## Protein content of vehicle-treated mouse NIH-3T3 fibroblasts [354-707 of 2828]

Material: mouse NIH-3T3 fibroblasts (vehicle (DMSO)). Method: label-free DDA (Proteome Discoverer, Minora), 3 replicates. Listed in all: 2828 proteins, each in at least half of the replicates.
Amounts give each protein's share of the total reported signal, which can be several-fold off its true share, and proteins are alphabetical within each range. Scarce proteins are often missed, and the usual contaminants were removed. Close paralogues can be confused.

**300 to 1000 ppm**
Gene	Protein id	Description
Abce1	P61222	ATP-binding cassette sub-family E member 1
Acat1	Q8QZT1	Acetyl-CoA acetyltransferase, mitochondrial
Aimp1	P31230	Aminoacyl tRNA synthase complex-interacting multifunctional protein 1
Ak2	Q9WTP6	Adenylate kinase 2, mitochondrial
Akap9	Q70FJ1	A-kinase anchor protein 9
Akr1b1	P45376	Aldo-keto reductase family 1 member B1
Ampd2	Q9DBT5	AMP deaminase 2
Anp32a	O35381	Acidic leucine-rich nuclear phosphoprotein 32 family member A
Anp32b	Q9EST5	Acidic leucine-rich nuclear phosphoprotein 32 family member B
Anxa4	P97429	Annexin A4
Anxa6	P14824	Annexin A6
Anxa7	Q07076	Annexin A7
Arhgdib	Q61599	Rho GDP-dissociation inhibitor 2
Arhgef1	Q61210	Rho guanine nucleotide exchange factor 1
Atox1	O08997	Copper transport protein ATOX1
Atp1a1	Q8VDN2	Sodium/potassium-transporting ATPase subunit alpha-1
Atp5po	Q9DB20	ATP synthase peripheral stalk subunit OSCP, mitochondrial
Atp6v1a	P50516	V-type proton ATPase catalytic subunit A
Atp6v1b2	P62814	V-type proton ATPase subunit B, brain isoform
Basp1	Q91XV3	Brain acid soluble protein 1
Blvrb	Q923D2	Flavin reductase (NADPH)
Cand1	Q6ZQ38	Cullin-associated NEDD8-dissociated protein 1
Cars1	Q9ER72	Cysteine--tRNA ligase, cytoplasmic
Cbx5	Q61686	Chromobox protein homolog 5
Cdc37	Q61081	Hsp90 co-chaperone Cdc37
Cdc42	P60766	Cell division control protein 42 homolog
Cdv3	Q4VAA2	Protein CDV3
Cmpk1	Q9DBP5	UMP-CMP kinase
Col1a2	Q01149	Collagen alpha-2(I) chain
Col3a1	P08121	Collagen alpha-1(III) chain
Coro1b	Q9WUM3	Coronin-1B
Cox4i1	P19783	Cytochrome c oxidase subunit 4 isoform 1, mitochondrial
Cox5a	P12787	Cytochrome c oxidase subunit 5A, mitochondrial
Cse1l	Q9ERK4	Exportin-2
Ctnnd1	P30999	Catenin delta-1
Ctsd	P18242	Cathepsin D
Cttnbp2nl	Q99LJ0	CTTNBP2 N-terminal-like protein
Dars1	Q922B2	Aspartate--tRNA ligase, cytoplasmic
Dbi	P31786	Acyl-CoA-binding protein
Dctn2	Q99KJ8	Dynactin subunit 2
Ddx17	Q501J6	Probable ATP-dependent RNA helicase DDX17
Dhx9	O70133	ATP-dependent RNA helicase A
Dnm1	P39053	Dynamin-1
Dstn	Q9R0P5	Destrin
Eif2a	Q8BJW6	Eukaryotic translation initiation factor 2A
Eif2s1	Q6ZWX6	Eukaryotic translation initiation factor 2 subunit 1
Eif2s3x	Q9Z0N1	Eukaryotic translation initiation factor 2 subunit 3, X-linked
Eif3b	Q8JZQ9	Eukaryotic translation initiation factor 3 subunit B
Eif3d	O70194	Eukaryotic translation initiation factor 3 subunit D
Eif3g	Q9Z1D1	Eukaryotic translation initiation factor 3 subunit G
Eif3i	Q9QZD9	Eukaryotic translation initiation factor 3 subunit I
Emg1	O35130	Ribosomal RNA small subunit methyltransferase NEP1
Epb41l2	O70318	Band 4.1-like protein 2
Eps8	Q08509	Epidermal growth factor receptor kinase substrate 8
Erp29	P57759	Endoplasmic reticulum resident protein 29
Etfb	Q9DCW4	Electron transfer flavoprotein subunit beta
Fkbp15	Q6P9Q6	FK506-binding protein 15
Frmd4a	Q8BIE6	FERM domain-containing protein 4A
Fscn1	Q61553	Fascin
Glg1	Q61543	Golgi apparatus protein 1
Glo1	Q9CPU0	Lactoylglutathione lyase
Grb10	Q60760	Growth factor receptor-bound protein 10
Grpel1	Q99LP6	GrpE protein homolog 1, mitochondrial
Gspt1	Q8R050	Eukaryotic peptide chain release factor GTP-binding subunit ERF3A
Gstp1	P19157	Glutathione S-transferase P 1
Hadha	Q8BMS1	Trifunctional enzyme subunit alpha, mitochondrial
Hcfc1	Q61191	Host cell factor 1
Hmga1	P17095	High mobility group protein HMG-I/HMG-Y
Hspa4l	P48722	Heat shock 70 kDa protein 4L
Idh1	O88844	Isocitrate dehydrogenase [NADP] cytoplasmic
Lamb1	P02469	Laminin subunit beta-1
Lamp2	P17047	Lysosome-associated membrane glycoprotein 2
Lars1	Q8BMJ2	Leucine--tRNA ligase, cytoplasmic
Lima1	Q9ERG0	LIM domain and actin-binding protein 1
Lpp	Q8BFW7	Lipoma-preferred partner homolog
Mcm2	P97310	DNA replication licensing factor MCM2
Mcm3	P25206	DNA replication licensing factor MCM3
Mcm5	P49718	DNA replication licensing factor MCM5
Mcm6	P97311	DNA replication licensing factor MCM6
Mcm7	Q61881	DNA replication licensing factor MCM7
Mki67	E9PVX6	Proliferation marker protein Ki-67
Mvp	Q9EQK5	Major vault protein
Myl12b	Q3THE2	Myosin regulatory light chain 12B
Naca	P70670	Nascent polypeptide-associated complex subunit alpha, muscle-specific form
Nars1	Q8BP47	Asparagine--tRNA ligase, cytoplasmic
Ndrg1	Q62433	Protein NDRG1
Nfkb2	Q9WTK5	Nuclear factor NF-kappa-B p100 subunit
Nop56	Q9D6Z1	Nucleolar protein 56
Nsfl1c	Q9CZ44	NSFL1 cofactor p47
Ogdh	Q60597	2-oxoglutarate dehydrogenase complex component E1
Oxct1	Q9D0K2	Succinyl-CoA:3-ketoacid coenzyme A transferase 1, mitochondrial
P4ha1	Q60715	Prolyl 4-hydroxylase subunit alpha-1
Pafah1b1	P63005	Platelet-activating factor acetylhydrolase IB subunit beta
Pcbp2	Q61990	Poly(rC)-binding protein 2
Pck2	Q8BH04	Phosphoenolpyruvate carboxykinase [GTP], mitochondrial
Pdcd6ip	Q9WU78	Programmed cell death 6-interacting protein
Pdlim1	O70400	PDZ and LIM domain protein 1
Phb1	P67778	Prohibitin 1
Phb2	O35129	Prohibitin-2
Pik3c2a	Q61194	Phosphatidylinositol 4-phosphate 3-kinase C2 domain-containing subunit alpha
Plod3	Q9R0E1	Multifunctional procollagen lysine hydroxylase and glycosyltransferase LH3
Pls3	Q99K51	Plastin-3
Pmm2	Q9Z2M7	Phosphomannomutase 2
Ppib	P24369	Peptidyl-prolyl cis-trans isomerase B
Prdx6	O08709	Peroxiredoxin-6
Prep	Q9QUR6	Prolyl endopeptidase
Prpf19	Q99KP6	Pre-mRNA-processing factor 19
Psma6	Q9QUM9	Proteasome subunit alpha type-6
Psmc1	P62192	26S proteasome regulatory subunit 4
Psmc3	O88685	26S proteasome regulatory subunit 6A
Psmc6	P62334	26S proteasome regulatory subunit 10B
Psmd14	O35593	26S proteasome non-ATPase regulatory subunit 14
Psmd2	Q8VDM4	26S proteasome non-ATPase regulatory subunit 2
Ptges3	Q9R0Q7	Prostaglandin E synthase 3
Rac1	P63001	Ras-related C3 botulinum toxin substrate 1
Rbbp7	Q60973	Histone-binding protein RBBP7
Rbmxl1	Q91VM5	RNA binding motif protein, X-linked-like-1
Rpl22	P67984	Large ribosomal subunit protein eL22
Rpl29	P47915	Large ribosomal subunit protein eL29
Rpl30	P62889	Large ribosomal subunit protein eL30
Rpl34	Q9D1R9	Large ribosomal subunit protein eL34
Rpl36a	P83882	Large ribosomal subunit protein eL42
Rps23	P62267	Small ribosomal subunit protein uS12
Rps24	P62849	Small ribosomal subunit protein eS24
Rps27a	P62983	Ubiquitin-ribosomal protein eS31 fusion protein
Rtcb	Q99LF4	RNA-splicing ligase RtcB homolog
RTRAF	Q9CQE8	RNA transcription, translation and transport factor protein
Sarnp	Q9D1J3	SAP domain-containing ribonucleoprotein
Sars1	P26638	Serine--tRNA ligase, cytoplasmic
Septin7	O55131	Septin-7
Septin9	Q80UG5	Septin-9
Sf1	Q64213	Splicing factor 1
Sf3a1	Q8K4Z5	Splicing factor 3A subunit 1
Sf3b3	Q921M3	Splicing factor 3B subunit 3
Slc25a3	Q8VEM8	Solute carrier family 25 member 3
Slc3a2	P10852	Amino acid transporter heavy chain SLC3A2
Slmap	Q3URD3	Sarcolemmal membrane-associated protein
Smarca4	Q3TKT4	SWI/SNF-related matrix-associated actin-dependent regulator of chromatin subfamily A member 4
Snrpd2	P62317	Small nuclear ribonucleoprotein Sm D2
Ssb	P32067	Lupus La protein homolog
Tardbp	Q921F2	TAR DNA-binding protein 43
Tbca	P48428	Tubulin-specific chaperone A
Tmsb10	Q6ZWY8	Thymosin beta-10
Tpp2	Q64514	Tripeptidyl-peptidase 2
Tpr	F6ZDS4	Nucleoprotein TPR
Tubb4b	P68372	Tubulin beta-4B chain
Tufm	Q8BFR5	Elongation factor Tu, mitochondrial
Uba2	Q9Z1F9	SUMO-activating enzyme subunit 2
Uqcrc1	Q9CZ13	Cytochrome b-c1 complex subunit 1, mitochondrial
Usp5	P56399	Ubiquitin carboxyl-terminal hydrolase 5
Vapa	Q9WV55	Vesicle-associated membrane protein-associated protein A
Vdac1	Q60932	Non-selective voltage-gated ion channel VDAC1
Wars1	P32921	Tryptophan--tRNA ligase, cytoplasmic
Zyx	Q62523	Zyxin

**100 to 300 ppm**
Gene	Protein id	Name
Aacs	Q9D2R0	Acetoacetyl-CoA synthetase
Aak1	Q6PIU9	Uncharacterized protein FLJ45252 homolog
Abcf2	Q99LE6	ATP-binding cassette sub-family F member 2
Acadl	P51174	Long-chain specific acyl-CoA dehydrogenase, mitochondrial
Acadvl	P50544	Very long-chain specific acyl-CoA dehydrogenase, mitochondrial
Acp1	Q9D358	Low molecular weight phosphotyrosine protein phosphatase
Actr2	P61161	Actin-related protein 2
Add1	Q9QYC0	Alpha-adducin
Adh5	P28474	Alcohol dehydrogenase class-3
Adsl	P54822	Adenylosuccinate lyase
Adss2	P46664	Adenylosuccinate synthetase isozyme 2
Ahsa1	Q8BK64	Activator of 90 kDa heat shock protein ATPase homolog 1
Aip	O08915	AH receptor-interacting protein
Aldh1l2	Q8K009	Mitochondrial 10-formyltetrahydrofolate dehydrogenase
Aldh9a1	Q9JLJ2	4-trimethylaminobutyraldehyde dehydrogenase
Api5	O35841	Apoptosis inhibitor 5
Arcn1	Q5XJY5	Coatomer subunit delta
Arpc1b	Q9WV32	Actin-related protein 2/3 complex subunit 1B
Arpc3	Q9JM76	Actin-related protein 2/3 complex subunit 3
Atp5f1d	Q9D3D9	ATP synthase F(1) complex subunit delta, mitochondrial
Atp5mf	P56135	ATP synthase F(0) complex subunit f, mitochondrial
Atxn2l	Q7TQH0	Ataxin-2-like protein
Bax	Q07813	Apoptosis regulator BAX
Bcat1	P24288	Branched-chain-amino-acid aminotransferase, cytosolic
Bsg	P18572	Basigin
C1qbp	O35658	Complement component 1 Q subcomponent-binding protein, mitochondrial
Calm2	P0DP27	Calmodulin-2
Capn2	O08529	Calpain-2 catalytic subunit
Caprin1	Q60865	Caprin-1
Capza1	P47753	F-actin-capping protein subunit alpha-1
Capza2	P47754	F-actin-capping protein subunit alpha-2
Capzb	P47757	F-actin-capping protein subunit beta
Cd44	P15379	CD44 antigen
Cdc5l	Q6A068	Cell division cycle 5-like protein
Cfap58	B2RW38	Cilia- and flagella-associated protein 58
Clic4	Q9QYB1	Chloride intracellular channel protein 4
Cnbp	P53996	CCHC-type zinc finger nucleic acid binding protein
Cnn2	Q08093	Calponin-2
Colgalt1	Q8K297	Procollagen galactosyltransferase 1
Copa	Q8CIE6	Coatomer subunit alpha
Cox5b	P19536	Cytochrome c oxidase subunit 5B, mitochondrial
Ctps1	P70698	CTP synthase 1
Ctsl	P06797	Procathepsin L
Cyb5b	Q9CQX2	Cytochrome b5 type B
Dazap1	Q9JII5	DAZ-associated protein 1
Dbnl	Q62418	Drebrin-like protein
Ddb1	Q3U1J4	DNA damage-binding protein 1
Ddx1	Q91VR5	ATP-dependent RNA helicase DDX1
Ddx27	Q921N6	Probable ATP-dependent RNA helicase DDX27
Ddx39b	Q9Z1N5	Spliceosome RNA helicase Ddx39b
Dhx15	O35286	ATP-dependent RNA helicase DHX15
Dld	O08749	Dihydrolipoyl dehydrogenase, mitochondrial
Dnajc10	Q9DC23	DnaJ homolog subfamily C member 10
Efemp1	Q8BPB5	EGF-containing fibulin-like extracellular matrix protein 1
Eftud2	O08810	116 kDa U5 small nuclear ribonucleoprotein component
Eif1	P48024	Eukaryotic translation initiation factor 1
Eif3j2	Q66JS6	Eukaryotic translation initiation factor 3 subunit J-B
Eif3k	Q9DBZ5	Eukaryotic translation initiation factor 3 subunit K
Eif4e	P63073	Eukaryotic translation initiation factor 4E
Eif4h	Q9WUK2	Eukaryotic translation initiation factor 4H
Eif5	P59325	Eukaryotic translation initiation factor 5
Elavl1	P70372	ELAV-like protein 1
Eno3	P21550	Beta-enolase
Eppk1	Q8R0W0	Epiplakin
Etfa	Q99LC5	Electron transfer flavoprotein subunit alpha, mitochondrial
Fdps	Q920E5	Farnesyl pyrophosphate synthase
Flnc	Q8VHX6	Filamin-C
Fus	P56959	RNA-binding protein FUS
Gart	Q64737	Trifunctional purine biosynthetic protein adenosine-3
Gmfb	Q9CQI3	Glia maturation factor beta
Gnb2	P62880	Guanine nucleotide-binding protein G(I)/G(S)/G(T) subunit beta-2
Got1	P05201	Aspartate aminotransferase, cytoplasmic
Gpd2	Q64521	Glycerol-3-phosphate dehydrogenase, mitochondrial
Hadh	Q61425	Hydroxyacyl-coenzyme A dehydrogenase, mitochondrial
Hadhb	Q99JY0	Trifunctional enzyme subunit beta, mitochondrial
Hk1	P17710	Hexokinase-1
Hnrnph1	O35737	Heterogeneous nuclear ribonucleoprotein H
Hspa1a	Q61696	Heat shock 70 kDa protein 1A
Hspg2	Q05793	Basement membrane-specific heparan sulfate proteoglycan core protein
Hyou1	Q9JKR6	Hypoxia up-regulated protein 1
Igf2bp1	O88477	Insulin-like growth factor 2 mRNA-binding protein 1
Ilk	O55222	Scaffold protein ILK
Immt	Q8CAQ8	MICOS complex subunit Mic60
Itga5	P11688	Integrin alpha-5
Ivd	Q9JHI5	Isovaleryl-CoA dehydrogenase, mitochondrial
Kpna2	P52293	Importin subunit alpha-1
Lamp1	P11438	Lysosome-associated membrane glycoprotein 1
Lap3	Q9CPY7	Cytosol aminopeptidase
Lrrfip1	Q3UZ39	Leucine-rich repeat flightless-interacting protein 1
Lss	Q8BLN5	Lanosterol synthase
Lta4h	P24527	Leukotriene A-4 hydrolase
Luc7l2	Q7TNC4	Putative RNA-binding protein Luc7-like 2
Lyar	Q08288	Cell growth-regulating nucleolar protein
Manf	Q9CXI5	Mesencephalic astrocyte-derived neurotrophic factor
Map1b	P14873	Microtubule-associated protein 1B
Map6	Q7TSJ2	Microtubule-associated protein 6
Mapk1	P63085	Mitogen-activated protein kinase 1
Mapk3	Q63844	Mitogen-activated protein kinase 3
Mapre1	Q61166	Microtubule-associated protein RP/EB family member 1
Mars1	Q68FL6	Methionine--tRNA ligase, cytoplasmic
Mcm4	P49717	DNA replication licensing factor MCM4
Mocs3	A2BDX3	Adenylyltransferase and sulfurtransferase MOCS3
Mthfd2	P18155	Bifunctional methylenetetrahydrofolate dehydrogenase/cyclohydrolase, mitochondrial
Myef2	Q8C854	Myelin expression factor 2
Myh10	Q61879	Myosin-10
Myo1c	Q9WTI7	Unconventional myosin-Ic
Nfat5	Q9WV30	Nuclear factor of activated T-cells 5
Niban2	Q8R1F1	Protein Niban 2
Nolc1	E9Q5C9	Nucleolar and coiled-body phosphoprotein 1
Nop2	Q922K7	28S rRNA (cytosine-C(5))-methyltransferase
Nop58	Q6DFW4	Nucleolar protein 58
Npepps	Q11011	Puromycin-sensitive aminopeptidase
Npm3	Q9CPP0	Nucleoplasmin-3
Nqo1	Q64669	NAD(P)H dehydrogenase [quinone] 1
Nsun2	Q1HFZ0	RNA cytosine C(5)-methyltransferase NSUN2
Nucb1	Q02819	Nucleobindin-1
Nup98	Q6PFD9	Nuclear pore complex protein Nup98-Nup96
Nxf1	Q99JX7	Nuclear RNA export factor 1
Ola1	Q9CZ30	Obg-like ATPase 1
Pacsin2	Q9WVE8	Protein kinase C and casein kinase substrate in neurons protein 2
Pafah1b3	Q61205	Platelet-activating factor acetylhydrolase IB subunit alpha1
Pak2	Q8CIN4	Serine/threonine-protein kinase PAK 2
Palm	Q9Z0P4	Paralemmin-1
Pcdhb18	Q91Y02	Protocadherin beta-18
Pdap1	Q3UHX2	28 kDa heat- and acid-stable phosphoprotein
Pdcd5	P56812	Programmed cell death protein 5
Pdhb	Q9D051	Pyruvate dehydrogenase E1 component subunit beta, mitochondrial
Pfdn2	O70591	Prefoldin subunit 2
Pgls	Q9CQ60	6-phosphogluconolactonase
Pin1	Q9QUR7	Peptidyl-prolyl cis-trans isomerase NIMA-interacting 1
Ppid	Q9CR16	Peptidyl-prolyl cis-trans isomerase D
Ppm1g	Q61074	Protein phosphatase 1G
Ppp1ca	P62137	Serine/threonine-protein phosphatase PP1-alpha catalytic subunit
Ppp1r12a	Q9DBR7	Protein phosphatase 1 regulatory subunit 12A
Prdx2	Q61171	Peroxiredoxin-2
Prpf8	Q99PV0	Pre-mRNA-processing-splicing factor 8
Prrc2a	Q7TSC1	Protein PRRC2A
Psip1	Q99JF8	PC4 and SFRS1-interacting protein
Psma2	P49722	Proteasome subunit alpha type-2
Psma5	Q9Z2U1	Proteasome subunit alpha type-5
Psmb1	O09061	Proteasome subunit beta type-1
Psmc5	P62196	26S proteasome regulatory subunit 8
Psmd1	Q3TXS7	26S proteasome non-ATPase regulatory subunit 1
Psmd11	Q8BG32	26S proteasome non-ATPase regulatory subunit 11
Psmd4	O35226	26S proteasome non-ATPase regulatory subunit 4
Psmd7	P26516	26S proteasome non-ATPase regulatory subunit 7
Psph	Q99LS3	Phosphoserine phosphatase
Puf60	Q3UEB3	Poly(U)-binding-splicing factor PUF60
Rab11b	P46638	Ras-related protein Rab-11B
Rab14	Q91V41	Ras-related protein Rab-14
Rab1a	P62821	Ras-related protein Rab-1A
Rab1b	Q9D1G1	Ras-related protein Rab-1B
Rai14	Q9EP71	Ankycorbin
Rbm14	Q8C2Q3	RNA-binding protein 14
Rbpj	P31266	Recombining binding protein suppressor of hairless
Rcn3	Q8BH97	Reticulocalbin-3
Rpl18a	P62717	Large ribosomal subunit protein eL20
Rpl35	Q6ZWV7	Large ribosomal subunit protein uL29
Rpl37a	P61514	Large ribosomal subunit protein eL43
Rpl39	P62892	Large ribosomal subunit protein eL39
Rsl1d1	Q8BVY0	Ribosomal L1 domain-containing protein 1
Ruvbl1	P60122	RuvB-like 1
S100a11	P50543	Protein S100-A11
Sdha	Q8K2B3	Succinate dehydrogenase [ubiquinone] flavoprotein subunit, mitochondrial
Sec23ip	Q6NZC7	SEC23-interacting protein
Sec61b	Q9CQS8	Protein transport protein Sec61 subunit beta
Septin11	Q8C1B7	Septin-11
Sf3a3	Q9D554	Splicing factor 3A subunit 3
Sf3b1	Q99NB9	Splicing factor 3B subunit 1
Slc25a5	P51881	ADP/ATP translocase 2
Slk	O54988	STE20-like serine/threonine-protein kinase
Snrpb	P27048	Small nuclear ribonucleoprotein-associated protein B
Snx6	Q6P8X1	Sorting nexin-6
Sptlc1	O35704	Serine palmitoyltransferase 1
Sqstm1	Q64337	Sequestosome-1
Srsf7	Q8BL97	Serine/arginine-rich splicing factor 7
Steap3	Q8CI59	Metalloreductase STEAP3
Strap	Q9Z1Z2	Serine-threonine kinase receptor-associated protein
Suclg1	Q9WUM5	Succinate--CoA ligase [ADP/GDP-forming] subunit alpha, mitochondrial
Sumo2	P61957	Small ubiquitin-related modifier 2
Tcof1	O08784	Treacle protein
Timm44	O35857	Mitochondrial import inner membrane translocase subunit TIM44
Tmod3	Q9JHJ0	Tropomodulin-3
Top1	Q04750	DNA topoisomerase 1
Tpm1	P58771	Tropomyosin alpha-1 chain
Trap1	Q9CQN1	Heat shock protein 75 kDa, mitochondrial
Triobp	Q99KW3	TRIO and F-actin-binding protein
Tubb6	Q922F4	Tubulin beta-6 chain
Twf1	Q91YR1	Twinfilin-1
Txndc12	Q9CQU0	Thioredoxin domain-containing protein 12
U2af1	Q9D883	Splicing factor U2AF 35 kDa subunit
U2af2	P26369	Splicing factor U2AF 65 kDa subunit
Ube2n	P61089	Ubiquitin-conjugating enzyme E2 N
Ube2v1	Q9CZY3	Ubiquitin-conjugating enzyme E2 variant 1
Ubxn1	Q922Y1	UBX domain-containing protein 1
Uggt1	Q6P5E4	UDP-glucose:glycoprotein glucosyltransferase 1
Upf1	Q9EPU0	Regulator of nonsense transcripts 1
Vdac2	Q60930	Non-selective voltage-gated ion channel VDAC2
Xpnpep1	Q6P1B1	Xaa-Pro aminopeptidase 1
Znf207	Q9JMD0	BUB3-interacting and GLEBS motif-containing protein ZNF207